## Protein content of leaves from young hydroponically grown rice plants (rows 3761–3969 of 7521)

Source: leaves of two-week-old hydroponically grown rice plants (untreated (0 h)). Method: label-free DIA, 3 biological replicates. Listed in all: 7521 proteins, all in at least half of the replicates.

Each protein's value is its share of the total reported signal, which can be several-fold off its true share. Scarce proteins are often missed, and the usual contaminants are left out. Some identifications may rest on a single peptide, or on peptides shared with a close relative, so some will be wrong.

| Gene | Description | Abundance (ppm) |
| --- | --- | --- |
| OJ1477_F01.110-2 | 30S ribosomal protein S9 | 32 |
| OsJ_36633 | Mitochondrial import inner membrane translocase subunit Tim21 | 32 |
| Os08g0404250 | 50S ribosomal protein L27 | 32 |
| Os01g0731100 | Infection-related protein | 31 |
| OsJ_17668 | DYW domain-containing protein | 31 |
| LOC_Os12g01260 | Sec61beta family protein, expressed | 31 |
| P0697C12.21-1 | Os01g0565600 protein | 31 |
| OsJ_05623 | Ubiquitin carboxyl-terminal hydrolase | 31 |
| OsJ_22615 | Uncharacterized protein | 31 |
| OsJ_20458 | DUF985 domain-containing protein | 31 |
| Os08g0447300 | Os08g0447300 protein | 31 |
| Os03g0376900 | Os03g0376900 protein | 31 |
| OsJ_26086 | DNA-directed RNA polymerase subunit | 31 |
| OsJ_20731 | S phase cyclin A-associated protein in the endoplasmic reticulum N-terminal domain-containing protein | 31 |
| Os04g0488600 | Os04g0488600 protein | 31 |
| Os05g0105100 | GTP-binding protein | 31 |
| OJ1003_C06.126 | Esterase | 31 |
| Os11g0215100 | Dirigent protein | 31 |
| SNAT1 | Serotonin N-acetyltransferase 1, chloroplastic | 31 |
| P0498E12.110 | Band 7 protein | 31 |
| OsJ_35327 | non-specific serine/threonine protein kinase | 31 |
| OsJ_34950 | Macrophage migration inhibitory factor homolog | 31 |
| EXPA5 | Expansin-A5 | 31 |
| Os02g0126600 | Os02g0126600 protein | 31 |
| LOC_Os03g07800 | Os03g0174100 protein | 31 |
| Os01g0885000 | Os01g0885000 protein | 31 |
| OSJNBa0032G11.28 | 4-coumarate--CoA ligase | 31 |
| Os01g0613300 | Os01g0613300 protein | 31 |
| Os03g0179900 | Probable lipoxygenase 6 | 31 |
| Os04g0458300 | Aldose 1-epimerase | 31 |
| Os01g0821700 | Non-green plastid inner envelope membrane protein | 31 |
| Os10g0533900 | Os10g0533900 protein | 31 |
| Os12g0163500 | Os12g0163500 protein | 31 |
| Q69PY3 | Fertility-related ORF3 protein | 31 |
| Os08g0122000 | Serine/threonine protein phosphatase 2A regulatory subunit | 31 |
| LOC_Os12g27220 | Spermidine hydroxycinnamoyltransferase 1 | 31 |
| OsJ_18429 | RING-type E3 ubiquitin transferase | 31 |
| Os07g0217600 | Cytochrome P450 71D7 | 31 |
| Os01g0552300 | Probable protein phosphatase 2C 5 | 31 |
| P0622F03.43-1 | Xyloglucan endotransglucosylase/hydrolase | 31 |
| EGY1 | Probable zinc metalloprotease EGY1, chloroplastic | 31 |
| Os11g0120600 | Bis(5'-adenosyl)-triphosphatase | 31 |
| Os02g0307000 | Guanylate binding protein | 31 |
| NMCP1B | Nuclear matrix constituent protein 1b | 31 |
| Os01g0511100 | ER6 protein | 31 |
| Os08g0344300 | Mitochondrial pyruvate carrier | 31 |
| Os04g0641000 | DNA-directed RNA polymerase subunit beta | 31 |
| OsJ_07543 | Uncharacterized protein | 31 |
| Os08g0423600 | Carbonic anhydrase | 31 |
| P0021G06.129 | Os07g0250900 protein | 31 |
| Os06g0184800 | Low temperature and salt responsive protein-like | 31 |
| OsJ_34897 | non-specific serine/threonine protein kinase | 31 |
| OsJ_34587 | Nuclear pore complex protein | 31 |
| OsJ_10169 | phosphomevalonate kinase | 31 |
| ABCG48 | ABC transporter G family member 48 | 31 |
| Os03g0685500 | Os03g0685500 protein | 31 |
| OsJ_23188 | D-lactate dehydrogenase (cytochrome) | 31 |
| OsJ_10337 | Uncharacterized protein | 31 |
| OsJ_10590 | DUF7906 domain-containing protein | 31 |
| Os06g0548200 | CPRD2 | 31 |
| P0695H10.13-1 | Transcription initiation factor IIF beta subunit | 31 |
| Os12g0285500 | Probable Ufm1-specific protease | 31 |
| Os07g0585100 | Os07g0585100 protein | 31 |
| SPT16 | FACT complex subunit SPT16 | 31 |
| OsJ_11927 | UBA domain-containing protein | 31 |
| Os03g0249300 | Os03g0249300 protein | 31 |
| Os11g0602200 | Os11g0602200 protein | 31 |
| UGD5 | UDP-glucose 6-dehydrogenase 5 | 31 |
| Os04g0555400 | OSJNBb0012E24.3 protein | 31 |
| Os03g0761500 | Os03g0761500 protein | 31 |
| Os07g0502200 | Protein DETOXIFICATION | 31 |
| Os01g0676200 | Os01g0676200 protein | 31 |
| Os07g0476200 | Os07g0476200 protein | 31 |
| OsJ_16920 | Uncharacterized protein | 31 |
| Os06g0173100 | 26S proteasome regulatory particle triple-A ATPase subunit5a | 31 |
| OsJ_16741 | C2 domain-containing protein | 31 |
| OJ1191_A10.104 | Auxin-induced protein | 31 |
| Os04g0253000 | Os04g0253000 protein | 31 |
| OsJ_20538 | Transcription elongation factor SPT5 | 31 |
| OsJ_21784 | VWFA domain-containing protein | 31 |
| Os06g0112400 | Os06g0112400 protein | 31 |
| Os02g0223700 | Os02g0223700 protein | 30 |
| Os06g0651100 | NADPH HC toxin reductase | 30 |
| Os10g0413500 | procollagen-proline 4-dioxygenase | 30 |
| Os01g0598600 | Os01g0598600 protein | 30 |
| SPP3 | Probable sucrose-phosphatase 3 | 30 |
| OSJNBb0016H12.27 | Vacuolar protein sorting-associated protein 51 homolog | 30 |
| ETFB | Electron transfer flavoprotein subunit beta, mitochondrial | 30 |
| OsJ_27106 | UBC core domain-containing protein | 30 |
| Os07g0608300 | Membrane protein | 30 |
| QS | Quinolinate synthase, chloroplastic | 30 |
| Os06g0528600 | Aminopropyl transferase | 30 |
| Os02g0634900 | Proteasome subunit alpha type | 30 |
| Os09g0472900 | Os09g0472900 protein | 30 |
| Os04g0233400 | Os04g0233400 protein | 30 |
| Os03g0298400 | Os03g0298400 protein | 30 |
| OSJNBa0017E08.10 | Pre-mRNA splicing factor | 30 |
| Os10g0487400 | Os10g0487400 protein | 30 |
| P0030G11.15 | Structural maintenance of chromosomes protein | 30 |
| Os08g0496900 | Transmembrane 9 superfamily member | 30 |
| OsJ_09397 | Uncharacterized protein | 30 |
| OsJ_08238 | Peptidase S49 domain-containing protein | 30 |
| Os01g0771400 | ubiquitinyl hydrolase 1 | 30 |
| Os01g0706000 | Os01g0706000 protein | 30 |
| Os08g0502400 | Os08g0502400 protein | 30 |
| OsJ_11277 | Vacuolar protein sorting-associated protein 52 A | 30 |
| Os05g0179950 | Glycosyltransferase | 30 |
| Os07g0442900 | CASP-like protein 1D1 | 30 |
| Os01g0575500 | Os01g0575500 protein | 30 |
| OsJ_31683 | Macro domain-containing protein | 30 |
| 2ODD11 | 2-oxoglutarate-dependent dioxygenase 11 | 30 |
| OsJ_31399 | eIF-2B GDP-GTP exchange factor subunit beta | 30 |
| Os10g0457500 | Inosine triphosphate pyrophosphatase | 30 |
| U2AF35B | Splicing factor U2af small subunit B | 30 |
| Os03g0266000 | Ubiquitin thioesterase OTU | 30 |
| OJ1351_C05.119 | Reticulon-like protein | 30 |
| OsJ_15522 | Carboxypeptidase | 30 |
| P0519E12.121 | Os07g0632700 protein | 30 |
| Os01g0607400 | LEUNIG | 30 |
| Os01g0164600 | Probable protein phosphatase 2C 1 | 30 |
| Os02g0767100 | Os02g0767100 protein | 30 |
| Os01g0814800 | Cysteine synthase | 30 |
| Os02g0827300 | Os02g0827300 protein | 30 |
| Os01g0830000 | ABC transporter subunit-like | 30 |
| OsJ_22181 | NAD-dependent epimerase/dehydratase domain-containing protein | 30 |
| Os04g0534400 | Os04g0534400 protein | 30 |
| VIT1 | Vacuolar iron transporter 1 | 30 |
| OSJNBa0028F23.19 | Protein phosphatase | 30 |
| LOGL4 | Probable cytokinin riboside 5'-monophosphate phosphoribohydrolase LOG4 | 30 |
| OsJ_22200 | Uncharacterized protein | 30 |
| Os05g0436100 | Os05g0436100 protein | 30 |
| OsJ_05186 | Eukaryotic translation initiation factor 3 subunit C | 30 |
| Os03g0406200 | Elongation factor 1-delta 2 | 30 |
| B1074C08.8 | DNA-damage repair protein DRT111 | 30 |
| PHT1-1 | Inorganic phosphate transporter 1-1 | 30 |
| Os06g0275800 | Na+-dependent neutral amino acid transporter | 30 |
| Os10g0190000 | Os10g0190000 protein | 30 |
| Os08g0137400 | Os08g0137400 protein | 30 |
| Os10g0135600 | Os10g0135600 protein | 30 |
| MURE | UDP-N-acetylmuramoyl-L-alanyl-D-glutamate--2,6-diaminopimelate ligase MurE homolog, chloroplastic | 30 |
| OsJ_06836 | 3-oxoacyl-[acyl-carrier-protein] reductase | 30 |
| OsJ_08790 | ENTH domain-containing protein | 30 |
| Os09g0570300 | Os09g0570300 protein | 30 |
| Os06g0273800 | Signal peptidase complex catalytic subunit SEC11 | 30 |
| Os06g0677700 | Zinc finger CCCH domain-containing protein 45 | 30 |
| Os07g0202900 | Small ribosomal subunit protein mS29 | 30 |
| P0498C03.39-1 | DUF7906 domain-containing protein | 30 |
| Os04g0581100 | OSJNBa0064M23.15 protein | 30 |
| Os06g0713100 | Os06g0713100 protein | 30 |
| Os07g0167100 | Glutamine-dependent NAD(+) synthetase | 29 |
| Os01g0938200 | Os01g0938200 protein | 29 |
| Cht9 | Chitinase 9 | 29 |
| Os03g0194900 | Cytochrome b561 and DOMON domain-containing protein | 29 |
| Os03g0130300 | Genomic DNA, chromosome 3, clone:P0043E01 | 29 |
| Os06g0696600 | Xyloglucan endotransglucosylase/hydrolase | 29 |
| OJ1699_E05.17 | FYVE-type domain-containing protein | 29 |
| OJ1202_E07.19 | Pumilio-like | 29 |
| P0410E11.116 | Uncharacterized protein | 29 |
| Os06g0552900 | Os06g0552900 protein | 29 |
| P0565A07.101 | RNA and export factor binding protein | 29 |
| GRXS4 | Monothiol glutaredoxin-S4, mitochondrial | 29 |
| Os08g0174300 | Anthocyanin 5-aromatic acyltransferase | 29 |
| LOC_Os12g29400 | ABA-responsive protein, putative, expressed | 29 |
| Os08g0139100 | DAG protein | 29 |
| P0575F10.6-1 | Arginine/serine-rich splicing factor RSp41 | 29 |
| Os02g0733800 | Os02g0733800 protein | 29 |
| Os12g0607000 | homocysteine S-methyltransferase | 29 |
| Os01g0106400 | Isoflavone reductase | 29 |
| Os12g0502000 | Protein SPIRAL1-like 3 | 29 |
| Os05g0468800 | Os05g0468800 protein | 29 |
| GLU13/GLU12/Os02g0733300/… | Endoglucanase 17 | 29 |
| Os09g0525900 | RHOMBOID-like protein | 29 |
| Os05g0361200 | Ferrochelatase-2, chloroplastic | 29 |
| OJ1581_H09.28-1 | alcohol dehydrogenase | 29 |
| Os05g0556000 | Os05g0556000 protein | 29 |
| Os01g0197200 | DEAD-box ATP-dependent RNA helicase 20 | 29 |
| Os05g0527000 | Glycosyltransferase | 29 |
| Os02g0167500 | Os02g0167500 protein | 29 |
| Os06g0132100 | Lung seven transmembrane receptor 1 | 29 |
| Os01g0963300 | Os01g0963300 protein | 29 |
| Os01g0560200 | Os01g0560200 protein | 29 |
| GYRB | DNA gyrase subunit B, chloroplastic/mitochondrial | 29 |
| Os07g0527600 | Os07g0527600 protein | 29 |
| Os07g0252000 | Probable cytosolic iron-sulfur protein assembly protein CIAO1 homolog | 29 |
| Os04g0379900 | Stearoyl-[acyl-carrier-protein] 9-desaturase 5, chloroplastic | 29 |
| P0710F09.137 | Adenylate kinase isoenzyme 6 homolog | 29 |
| P0683F02.4-1 | Pleckstrin homology (PH) domain-containing protein-like | 29 |
| Os12g0137200 | Os12g0137200 protein | 29 |
| Os03g0707900 | Chloroplast protein-translocon-like protein | 29 |
| OsJ_10214 | J domain-containing protein | 29 |
| Os05g0182800 | glutamine--tRNA ligase | 29 |
| Os04g0617600 | Peroxisomal ATPase PEX6 | 29 |
| RPL18A | Large ribosomal subunit protein eL20 | 29 |
| Os12g0548450 | Os12g0548450 protein | 29 |
| SERK2 | LRR receptor kinase SERK2 | 29 |
| Os02g0439700 | Os02g0439700 protein | 29 |
| OsJ_32153 | Cytochrome P450 | 29 |
| RAC5/RAC6 | Rac-like GTP-binding protein 5 | 29 |
| Os12g0234800 | Urease | 29 |
| P0705A05.112-2 | p-glycoprotein 1 | 29 |
| Os03g0323800 | Os03g0323800 protein | 29 |
| Os03g0191400 | Os03g0191400 protein | 29 |
| Os05g0446300 | Protein BUD31 homolog 2 | 29 |
| Os03g0131300 | Os03g0131300 protein | 29 |
| Os01g0358300 | Os01g0358300 protein | 29 |
| Os04g0136700 | OSJNBa0095E20.4 protein | 29 |
| B1012G11.37-1 | Nuclear transport factor 2 (NTF2)-like protein | 29 |
| OJ1007_D04.17 | Anthranilate phosphoribosyltransferase | 29 |
| OJ991214_12.13 | OJ991214_12.13 protein | 29 |